== Bos taurus Trafficking protein particle complex 12 (TRAPPC12) ==

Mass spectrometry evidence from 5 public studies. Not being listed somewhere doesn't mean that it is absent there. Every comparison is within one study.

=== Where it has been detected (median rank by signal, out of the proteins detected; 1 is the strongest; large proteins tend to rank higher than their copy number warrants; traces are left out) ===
* 8-12 cell embryo; rank 620 of 1600 (1 study)
* 4-6 cell embryo; rank 680 of 1600 (1 study)
* kidney; rank 2800 of 5200 (1 study)
* myoblasts; rank 2900 of 4800 (1 study)
* granulosa cells; rank 2800 of 4100 (1 study)

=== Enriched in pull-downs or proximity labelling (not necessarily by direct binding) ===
* immunoprecipitates from bovine testis; anti-alpha4s pull-down vs OX8 control antibody pull-down: 35x (n=4)